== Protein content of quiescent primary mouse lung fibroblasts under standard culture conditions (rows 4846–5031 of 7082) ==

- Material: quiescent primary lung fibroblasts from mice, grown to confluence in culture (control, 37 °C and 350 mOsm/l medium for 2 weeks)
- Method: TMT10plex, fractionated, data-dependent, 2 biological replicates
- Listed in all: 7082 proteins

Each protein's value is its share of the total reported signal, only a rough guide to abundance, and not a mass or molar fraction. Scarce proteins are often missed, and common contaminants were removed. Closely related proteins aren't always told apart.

{"rank": 4846, "gene name": "Steep1", "protein name": "STING ER exit protein", "abundance (ppm)": 19}
{"rank": 4847, "gene name": "Pts", "protein name": "6-pyruvoyl tetrahydrobiopterin synthase", "abundance (ppm)": 19}
{"rank": 4848, "gene name": "Fhip1b", "protein name": "FHF complex subunit HOOK-interacting protein 1B", "abundance (ppm)": 19}
{"rank": 4849, "gene name": "Mfap2", "protein name": "Microfibrillar-associated protein 2", "abundance (ppm)": 19}
{"rank": 4850, "gene name": "Mt2", "protein name": "Metallothionein-2", "abundance (ppm)": 19}
{"rank": 4851, "gene name": "Nelfe", "protein name": "Negative elongation factor E", "abundance (ppm)": 19}
{"rank": 4852, "gene name": "Pex39", "protein name": "Peroxisomal biogenesis factor 39", "abundance (ppm)": 19}
{"rank": 4853, "gene name": "Tigar", "protein name": "Fructose-2,6-bisphosphatase TIGAR", "abundance (ppm)": 19}
{"rank": 4854, "gene name": "Kat2b", "protein name": "Histone acetyltransferase KAT2B", "abundance (ppm)": 19}
{"rank": 4855, "gene name": "Ints5", "protein name": "Integrator complex subunit 5", "abundance (ppm)": 19}
{"rank": 4856, "gene name": "Slc25a17", "protein name": "Peroxisomal membrane protein PMP34", "abundance (ppm)": 19}
{"rank": 4857, "gene name": "BC035947", "protein name": "BC035947 protein", "abundance (ppm)": 19}
{"rank": 4858, "gene name": "Ppp4r3b", "protein name": "Serine/threonine-protein phosphatase 4 regulatory subunit 3B", "abundance (ppm)": 19}
{"rank": 4859, "gene name": "Ier3ip1", "protein name": "Immediate early response 3-interacting protein 1", "abundance (ppm)": 19}
{"rank": 4860, "gene name": "Ube2q1", "protein name": "Ubiquitin-conjugating enzyme E2 Q1", "abundance (ppm)": 19}
{"rank": 4861, "gene name": "Myl6b", "protein name": "Myosin light chain 6B", "abundance (ppm)": 19}
{"rank": 4862, "gene name": "Pigu", "protein name": "GPI-anchor transamidase component PIGU", "abundance (ppm)": 19}
{"rank": 4863, "gene name": "Kct2", "protein name": "Keratinocyte-associated transmembrane protein 2", "abundance (ppm)": 19}
{"rank": 4864, "gene name": "Mob2", "protein name": "MOB kinase activator 2", "abundance (ppm)": 19}
{"rank": 4865, "gene name": "Uxt", "protein name": "Protein UXT", "abundance (ppm)": 19}
{"rank": 4866, "gene name": "Marchf5", "protein name": "E3 ubiquitin-protein ligase MARCHF5", "abundance (ppm)": 19}
{"rank": 4867, "gene name": "Ddx41", "protein name": "Probable ATP-dependent RNA helicase DDX41", "abundance (ppm)": 19}
{"rank": 4868, "gene name": "Chmp6", "protein name": "Charged multivesicular body protein 6", "abundance (ppm)": 19}
{"rank": 4869, "gene name": "N4bp1", "protein name": "NEDD4-binding protein 1", "abundance (ppm)": 19}
{"rank": 4870, "gene name": "Fam171a2", "protein name": "Protein FAM171A2", "abundance (ppm)": 19}
{"rank": 4871, "gene name": "Dgkd", "protein name": "Diacylglycerol kinase delta", "abundance (ppm)": 19}
{"rank": 4872, "gene name": "Mrps15", "protein name": "Small ribosomal subunit protein uS15m", "abundance (ppm)": 19}
{"rank": 4873, "gene name": "Ubap1", "protein name": "Ubiquitin-associated protein 1", "abundance (ppm)": 19}
{"rank": 4874, "gene name": "Mrps18b", "protein name": "Small ribosomal subunit protein mS40", "abundance (ppm)": 19}
{"rank": 4875, "gene name": "Plekhf1", "protein name": "Pleckstrin homology domain-containing family F member 1", "abundance (ppm)": 19}
{"rank": 4876, "gene name": "Mtm1", "protein name": "Myotubularin", "abundance (ppm)": 19}
{"rank": 4877, "gene name": "Osbpl1a", "protein name": "Oxysterol-binding protein-related protein 1", "abundance (ppm)": 19}
{"rank": 4878, "gene name": "Itgb4", "protein name": "Integrin beta-4", "abundance (ppm)": 19}
{"rank": 4879, "gene name": "Lrrn4cl", "protein name": "LRRN4 C-terminal-like protein", "abundance (ppm)": 19}
{"rank": 4880, "gene name": "Gtf2a1", "protein name": "Transcription initiation factor IIA subunit 1", "abundance (ppm)": 19}
{"rank": 4881, "gene name": "Crnkl1", "protein name": "Crooked neck-like protein 1", "abundance (ppm)": 19}
{"rank": 4882, "gene name": "Vps41", "protein name": "Vacuolar protein sorting-associated protein 41 homolog", "abundance (ppm)": 19}
{"rank": 4883, "gene name": "Gtf3c2", "protein name": "General transcription factor 3C polypeptide 2", "abundance (ppm)": 19}
{"rank": 4884, "gene name": "Ythdf2", "protein name": "YTH domain-containing family protein 2", "abundance (ppm)": 19}
{"rank": 4885, "gene name": "Mocs3", "protein name": "Adenylyltransferase and sulfurtransferase MOCS3", "abundance (ppm)": 19}
{"rank": 4886, "gene name": "Vhl", "protein name": "von Hippel-Lindau disease tumor suppressor", "abundance (ppm)": 19}
{"rank": 4887, "gene name": "Dda1", "protein name": "DET1- and DDB1-associated protein 1", "abundance (ppm)": 19}
{"rank": 4888, "gene name": "Ccnd2", "protein name": "G1/S-specific cyclin-D2", "abundance (ppm)": 19}
{"rank": 4889, "gene name": "Rdh11", "protein name": "Retinol dehydrogenase 11", "abundance (ppm)": 19}
{"rank": 4890, "gene name": "Trpm4", "protein name": "Transient receptor potential cation channel subfamily M member 4", "abundance (ppm)": 19}
{"rank": 4891, "gene name": "Trpc4ap", "protein name": "Short transient receptor potential channel 4-associated protein", "abundance (ppm)": 18}
{"rank": 4892, "gene name": "St3gal5", "protein name": "Lactosylceramide alpha-2,3-sialyltransferase", "abundance (ppm)": 18}
{"rank": 4893, "gene name": "Afg3l1", "protein name": "Mitochondrial inner membrane m-AAA protease component AFG3L1", "abundance (ppm)": 18}
{"rank": 4894, "gene name": "Rbl2", "protein name": "Retinoblastoma-like protein 2", "abundance (ppm)": 18}
{"rank": 4895, "gene name": "Igfbp4", "protein name": "Insulin-like growth factor-binding protein 4", "abundance (ppm)": 18}
{"rank": 4896, "gene name": "Trappc1", "protein name": "Trafficking protein particle complex subunit 1", "abundance (ppm)": 18}
{"rank": 4897, "gene name": "Pum1", "protein name": "Pumilio homolog 1", "abundance (ppm)": 18}
{"rank": 4898, "gene name": "Tmem106b", "protein name": "Transmembrane protein 106B", "abundance (ppm)": 18}
{"rank": 4899, "gene name": "Card19", "protein name": "Caspase recruitment domain-containing protein 19", "abundance (ppm)": 18}
{"rank": 4900, "gene name": "Ppp1r37", "protein name": "Protein phosphatase 1 regulatory subunit 37", "abundance (ppm)": 18}
{"rank": 4901, "gene name": "Rhpn2", "protein name": "Rhophilin-2", "abundance (ppm)": 18}
{"rank": 4902, "gene name": "Ttc13", "protein name": "Tetratricopeptide repeat domain 13", "abundance (ppm)": 18}
{"rank": 4903, "gene name": "Nsd3", "protein name": "Histone-lysine N-methyltransferase NSD3", "abundance (ppm)": 18}
{"rank": 4904, "gene name": "Mrpl48", "protein name": "Large ribosomal subunit protein mL48", "abundance (ppm)": 18}
{"rank": 4905, "gene name": "Sec61g", "protein name": "Protein transport protein Sec61 subunit gamma", "abundance (ppm)": 18}
{"rank": 4906, "gene name": "Lats1", "protein name": "Serine/threonine-protein kinase LATS1", "abundance (ppm)": 18}
{"rank": 4907, "gene name": "Upf3b", "protein name": "UPF3 regulator of nonsense transcripts homolog B (yeast)", "abundance (ppm)": 18}
{"rank": 4908, "gene name": "Rab3ip", "protein name": "Rab-3A-interacting protein", "abundance (ppm)": 18}
{"rank": 4909, "gene name": "Exosc4", "protein name": "Exosome complex component RRP41", "abundance (ppm)": 18}
{"rank": 4910, "gene name": "Gmeb2", "protein name": "Glucocorticoid modulatory element-binding protein 2", "abundance (ppm)": 18}
{"rank": 4911, "gene name": "Slc7a6os", "protein name": "Probable RNA polymerase II nuclear localization protein SLC7A6OS", "abundance (ppm)": 18}
{"rank": 4912, "gene name": "Nrbp2", "protein name": "Nuclear receptor-binding protein 2", "abundance (ppm)": 18}
{"rank": 4913, "gene name": "Heatr3", "protein name": "HEAT repeat-containing protein 3", "abundance (ppm)": 18}
{"rank": 4914, "gene name": "Zfpl1", "protein name": "Zinc finger protein-like 1", "abundance (ppm)": 18}
{"rank": 4915, "gene name": "Dtd1", "protein name": "D-aminoacyl-tRNA deacylase 1", "abundance (ppm)": 18}
{"rank": 4916, "gene name": "Raet1d/Raet1b/Raet1a", "protein name": "Retinoic acid early-inducible protein 1-delta", "abundance (ppm)": 18}
{"rank": 4917, "gene name": "Rnf121", "protein name": "E3 ubiquitin ligase Rnf121", "abundance (ppm)": 18}
{"rank": 4918, "gene name": "Cygb", "protein name": "Cytoglobin", "abundance (ppm)": 18}
{"rank": 4919, "gene name": "Pla2g12a", "protein name": "Group XIIA secretory phospholipase A2", "abundance (ppm)": 18}
{"rank": 4920, "gene name": "Mrps25", "protein name": "Small ribosomal subunit protein mS25", "abundance (ppm)": 18}
{"rank": 4921, "gene name": "Pex6", "protein name": "Peroxisomal ATPase PEX6", "abundance (ppm)": 18}
{"rank": 4922, "gene name": "Mafk", "protein name": "Transcription factor MafK", "abundance (ppm)": 18}
{"rank": 4923, "gene name": "Rmnd5a", "protein name": "E3 ubiquitin-protein ligase RMND5A", "abundance (ppm)": 18}
{"rank": 4924, "gene name": "Eurl", "protein name": "Protein EURL homolog", "abundance (ppm)": 18}
{"rank": 4925, "gene name": "B4galt4", "protein name": "Beta-1,4-galactosyltransferase 4", "abundance (ppm)": 18}
{"rank": 4926, "gene name": "Atn1", "protein name": "Atrophin-1", "abundance (ppm)": 18}
{"rank": 4927, "gene name": "Meis1/Meis2", "protein name": "Homeobox protein Meis1", "abundance (ppm)": 18}
{"rank": 4928, "gene name": "Ntn4", "protein name": "Netrin-4", "abundance (ppm)": 18}
{"rank": 4929, "gene name": "Mxra8", "protein name": "Matrix remodeling-associated protein 8", "abundance (ppm)": 18}
{"rank": 4930, "gene name": "Tcf20", "protein name": "Transcription factor 20", "abundance (ppm)": 18}
{"rank": 4931, "gene name": "Trmt112", "protein name": "Multifunctional methyltransferase subunit TRM112-like protein", "abundance (ppm)": 18}
{"rank": 4932, "gene name": "Mrpl32", "protein name": "Large ribosomal subunit protein bL32m", "abundance (ppm)": 18}
{"rank": 4933, "gene name": "Rmdn2", "protein name": "Regulator of microtubule dynamics protein 2", "abundance (ppm)": 18}
{"rank": 4934, "gene name": "Ddx10", "protein name": "Probable ATP-dependent RNA helicase DDX10", "abundance (ppm)": 18}
{"rank": 4935, "gene name": "Polr1c", "protein name": "DNA-directed RNA polymerases I and III subunit RPAC1", "abundance (ppm)": 18}
{"rank": 4936, "gene name": "Cdk17", "protein name": "Cyclin-dependent kinase 17", "abundance (ppm)": 18}
{"rank": 4937, "gene name": "Fastkd5", "protein name": "FAST kinase domain-containing protein 5, mitochondrial", "abundance (ppm)": 18}
{"rank": 4938, "gene name": "Psmb10", "protein name": "Proteasome subunit beta type-10", "abundance (ppm)": 18}
{"rank": 4939, "gene name": "Trip13", "protein name": "Pachytene checkpoint protein 2 homolog", "abundance (ppm)": 18}
{"rank": 4940, "gene name": "Dmac2l", "protein name": "ATP synthase subunit s, mitochondrial", "abundance (ppm)": 18}
{"rank": 4941, "gene name": "Utp25", "protein name": "U3 small nucleolar RNA-associated protein 25 homolog", "abundance (ppm)": 18}
{"rank": 4942, "gene name": "Rsrc1", "protein name": "Serine/Arginine-related protein 53", "abundance (ppm)": 18}
{"rank": 4943, "gene name": "Gpr89", "protein name": "Golgi pH regulator", "abundance (ppm)": 18}
{"rank": 4944, "gene name": "Tmco1", "protein name": "Calcium load-activated calcium channel", "abundance (ppm)": 18}
{"rank": 4945, "gene name": "Bdnf", "protein name": "Neurotrophic factor BDNF precursor form", "abundance (ppm)": 18}
{"rank": 4946, "gene name": "Rnf25", "protein name": "E3 ubiquitin-protein ligase RNF25", "abundance (ppm)": 18}
{"rank": 4947, "gene name": "R3hcc1", "protein name": "R3H and coiled-coil domain-containing protein 1", "abundance (ppm)": 18}
{"rank": 4948, "gene name": "Wt1", "protein name": "Wilms tumor protein homolog", "abundance (ppm)": 18}
{"rank": 4949, "gene name": "Nbdy", "protein name": "Negative regulator of P-body association", "abundance (ppm)": 18}
{"rank": 4950, "gene name": "Otub2", "protein name": "Ubiquitin thioesterase OTUB2", "abundance (ppm)": 18}
{"rank": 4951, "gene name": "Mrps35", "protein name": "Small ribosomal subunit protein mS35", "abundance (ppm)": 18}
{"rank": 4952, "gene name": "Snx14", "protein name": "Sorting nexin-14", "abundance (ppm)": 18}
{"rank": 4953, "gene name": "Hdhd5", "protein name": "Haloacid dehalogenase-like hydrolase domain-containing 5", "abundance (ppm)": 18}
{"rank": 4954, "gene name": "Rassf2", "protein name": "Ras association domain-containing protein 2", "abundance (ppm)": 18}
{"rank": 4955, "gene name": "Cxxc1", "protein name": "CXXC-type zinc finger protein 1", "abundance (ppm)": 18}
{"rank": 4956, "gene name": "Atad2b", "protein name": "ATPase family, AAA domain containing 2B", "abundance (ppm)": 18}
{"rank": 4957, "gene name": "Mrps34", "protein name": "Small ribosomal subunit protein mS34", "abundance (ppm)": 18}
{"rank": 4958, "gene name": "Leo1", "protein name": "RNA polymerase-associated protein LEO1", "abundance (ppm)": 18}
{"rank": 4959, "gene name": "Tmem11", "protein name": "Transmembrane protein 11, mitochondrial", "abundance (ppm)": 18}
{"rank": 4960, "gene name": "Prpf18", "protein name": "Pre-mRNA-splicing factor 18", "abundance (ppm)": 18}
{"rank": 4961, "gene name": "Phc3", "protein name": "Polyhomeotic-like protein 3", "abundance (ppm)": 18}
{"rank": 4962, "gene name": "Kctd17", "protein name": "Potassium channel tetramerisation domain containing 17", "abundance (ppm)": 18}
{"rank": 4963, "gene name": "Dusp12", "protein name": "Dual specificity protein phosphatase 12", "abundance (ppm)": 18}
{"rank": 4964, "gene name": "Nab2", "protein name": "NGFI-A-binding protein 2", "abundance (ppm)": 18}
{"rank": 4965, "gene name": "Ubac2", "protein name": "Ubiquitin-associated domain-containing protein 2", "abundance (ppm)": 18}
{"rank": 4966, "gene name": "Mrpl58", "protein name": "Large ribosomal subunit protein mL62", "abundance (ppm)": 18}
{"rank": 4967, "gene name": "Bid", "protein name": "BH3-interacting domain death agonist", "abundance (ppm)": 18}
{"rank": 4968, "gene name": "Frs2", "protein name": "Fibroblast growth factor receptor substrate 2", "abundance (ppm)": 18}
{"rank": 4969, "gene name": "Zmat2", "protein name": "Zinc finger matrin-type protein 2", "abundance (ppm)": 18}
{"rank": 4970, "gene name": "Strada", "protein name": "STE20-related kinase adapter protein alpha", "abundance (ppm)": 18}
{"rank": 4971, "gene name": "Cbll1", "protein name": "E3 ubiquitin-protein ligase Hakai", "abundance (ppm)": 18}
{"rank": 4972, "gene name": "Pcdhgb6", "protein name": "Protocadherin gamma B6", "abundance (ppm)": 17}
{"rank": 4973, "gene name": "Ten1", "protein name": "CST complex subunit TEN1", "abundance (ppm)": 17}
{"rank": 4974, "gene name": "Clptm1l", "protein name": "Lipid scramblase CLPTM1L", "abundance (ppm)": 17}
{"rank": 4975, "gene name": "Polr2i", "protein name": "DNA-directed RNA polymerase II subunit RPB9", "abundance (ppm)": 17}
{"rank": 4976, "gene name": "Ccdc9", "protein name": "Coiled-coil domain-containing protein 9", "abundance (ppm)": 17}
{"rank": 4977, "gene name": "Chd1", "protein name": "Chromodomain-helicase-DNA-binding protein 1", "abundance (ppm)": 17}
{"rank": 4978, "gene name": "Pstk", "protein name": "L-seryl-tRNA(Sec) kinase", "abundance (ppm)": 17}
{"rank": 4979, "gene name": "Bloc1s4", "protein name": "Biogenesis of lysosome-related organelles complex 1 subunit 4", "abundance (ppm)": 17}
{"rank": 4980, "gene name": "Dop1a", "protein name": "Protein DOP1A", "abundance (ppm)": 17}
{"rank": 4981, "gene name": "Rhob", "protein name": "Rho-related GTP-binding protein RhoB", "abundance (ppm)": 17}
{"rank": 4982, "gene name": "Tuft1", "protein name": "Tuftelin", "abundance (ppm)": 17}
{"rank": 4983, "gene name": "Phaf1", "protein name": "Phagosome assembly factor 1", "abundance (ppm)": 17}
{"rank": 4984, "gene name": "Suz12", "protein name": "Polycomb protein Suz12", "abundance (ppm)": 17}
{"rank": 4985, "gene name": "Tsr2", "protein name": "Pre-rRNA-processing protein TSR2 homolog", "abundance (ppm)": 17}
{"rank": 4986, "gene name": "Camk4", "protein name": "Calcium/calmodulin-dependent protein kinase type IV", "abundance (ppm)": 17}
{"rank": 4987, "gene name": "Arl2bp", "protein name": "ADP-ribosylation factor-like protein 2-binding protein", "abundance (ppm)": 17}
{"rank": 4988, "gene name": "Mapkapk5", "protein name": "MAP kinase-activated protein kinase 5", "abundance (ppm)": 17}
{"rank": 4989, "gene name": "Prrx1", "protein name": "Paired mesoderm homeobox protein 1", "abundance (ppm)": 17}
{"rank": 4990, "gene name": "Fastkd2", "protein name": "FAST kinase domain-containing protein 2, mitochondrial", "abundance (ppm)": 17}
{"rank": 4991, "gene name": "Glmp", "protein name": "Glycosylated lysosomal membrane protein", "abundance (ppm)": 17}
{"rank": 4992, "gene name": "Hmga1", "protein name": "High mobility group protein HMG-I/HMG-Y", "abundance (ppm)": 17}
{"rank": 4993, "gene name": "Brip1os", "protein name": "4632419I22Rik protein", "abundance (ppm)": 17}
{"rank": 4994, "gene name": "Ddx24", "protein name": "ATP-dependent RNA helicase DDX24", "abundance (ppm)": 17}
{"rank": 4995, "gene name": "Ppp2r5b", "protein name": "Serine/threonine-protein phosphatase 2A 56 kDa regulatory subunit beta isoform", "abundance (ppm)": 17}
{"rank": 4996, "gene name": "Lmod1", "protein name": "Leiomodin-1", "abundance (ppm)": 17}
{"rank": 4997, "gene name": "Pcsk5", "protein name": "Proprotein convertase subtilisin/kexin type 5", "abundance (ppm)": 17}
{"rank": 4998, "gene name": "Rfc1", "protein name": "Replication factor C subunit 1", "abundance (ppm)": 17}
{"rank": 4999, "gene name": "Bcl7a", "protein name": "B-cell CLL/lymphoma 7 protein family member A", "abundance (ppm)": 17}
{"rank": 5000, "gene name": "Nsun5", "protein name": "28S rRNA (cytosine-C(5))-methyltransferase", "abundance (ppm)": 17}
{"rank": 5001, "gene name": "Gbp2", "protein name": "Guanylate-binding protein 2", "abundance (ppm)": 17}
{"rank": 5002, "gene name": "Emc9", "protein name": "ER membrane protein complex subunit 9", "abundance (ppm)": 17}
{"rank": 5003, "gene name": "Ddrgk1", "protein name": "DDRGK domain-containing protein 1", "abundance (ppm)": 17}
{"rank": 5004, "gene name": "Magt1", "protein name": "Dolichyl-diphosphooligosaccharide--protein glycosyltransferase subunit MAGT1", "abundance (ppm)": 17}
{"rank": 5005, "gene name": "Ankhd1", "protein name": "Ankyrin repeat and KH domain containing 1", "abundance (ppm)": 17}
{"rank": 5006, "gene name": "Dhrs3", "protein name": "Short-chain dehydrogenase/reductase 3", "abundance (ppm)": 17}
{"rank": 5007, "gene name": "Cplx2/Cplx1", "protein name": "Complexin-2", "abundance (ppm)": 17}
{"rank": 5008, "gene name": "Nudt18", "protein name": "8-oxo-dGDP phosphatase NUDT18", "abundance (ppm)": 17}
{"rank": 5009, "gene name": "Dync2li1", "protein name": "Cytoplasmic dynein 2 light intermediate chain 1", "abundance (ppm)": 17}
{"rank": 5010, "gene name": "Med16", "protein name": "Mediator of RNA polymerase II transcription subunit 16", "abundance (ppm)": 17}
{"rank": 5011, "gene name": "Hspbap1", "protein name": "HSPB1-associated protein 1", "abundance (ppm)": 17}
{"rank": 5012, "gene name": "Tbc1d24", "protein name": "TBC1 domain family member 24", "abundance (ppm)": 17}
{"rank": 5013, "gene name": "Dcun1d2", "protein name": "DCN1-like protein 2", "abundance (ppm)": 17}
{"rank": 5014, "gene name": "Mark2", "protein name": "Serine/threonine-protein kinase MARK2", "abundance (ppm)": 17}
{"rank": 5015, "gene name": "Rrm2b", "protein name": "Ribonucleoside-diphosphate reductase subunit M2 B", "abundance (ppm)": 17}
{"rank": 5016, "gene name": "Mettl9", "protein name": "Protein-L-histidine N-pros-methyltransferase", "abundance (ppm)": 17}
{"rank": 5017, "gene name": "Mthfd2l", "protein name": "Bifunctional methylenetetrahydrofolate dehydrogenase/cyclohydrolase 2, mitochondrial", "abundance (ppm)": 17}
{"rank": 5018, "gene name": "Ccn4", "protein name": "CCN family member 4", "abundance (ppm)": 17}
{"rank": 5019, "gene name": "Derl2", "protein name": "Derlin-2", "abundance (ppm)": 17}
{"rank": 5020, "gene name": "Vsig10", "protein name": "V-set and immunoglobulin domain-containing protein 10", "abundance (ppm)": 17}
{"rank": 5021, "gene name": "Nol3", "protein name": "Nucleolar protein 3", "abundance (ppm)": 17}
{"rank": 5022, "gene name": "Fam184a", "protein name": "Family with sequence similarity 184, member A", "abundance (ppm)": 17}
{"rank": 5023, "gene name": "Slc35f6", "protein name": "Solute carrier family 35 member F6", "abundance (ppm)": 17}
{"rank": 5024, "gene name": "Tmem205", "protein name": "Transmembrane protein 205", "abundance (ppm)": 17}
{"rank": 5025, "gene name": "Usp46", "protein name": "Ubiquitin carboxyl-terminal hydrolase 46", "abundance (ppm)": 17}
{"rank": 5026, "gene name": "Runx2", "protein name": "Runt-related transcription factor 2", "abundance (ppm)": 17}
{"rank": 5027, "gene name": "Cyp4f16", "protein name": "Cytochrome P450 CYP4F16", "abundance (ppm)": 17}
{"rank": 5028, "gene name": "Tpk1", "protein name": "Thiamine pyrophosphokinase 1", "abundance (ppm)": 17}
{"rank": 5029, "gene name": "Nek2", "protein name": "Serine/threonine-protein kinase Nek2", "abundance (ppm)": 17}
{"rank": 5030, "gene name": "Fxn", "protein name": "Frataxin, mitochondrial", "abundance (ppm)": 17}
{"rank": 5031, "gene name": "Dnph1", "protein name": "5-hydroxymethyl-dUMP N-hydrolase", "abundance (ppm)": 17}